**Rattus norvegicus Q7TP07 – Da1-12**

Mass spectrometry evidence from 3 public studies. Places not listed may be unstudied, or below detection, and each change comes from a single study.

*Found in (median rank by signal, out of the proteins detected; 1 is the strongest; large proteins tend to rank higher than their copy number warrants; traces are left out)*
prostate	#1800 of 3900 (1 study)
heart left ventricle	#1900 of 3400 (1 study)
cerebral cortex	#2400 of 3900 (1 study)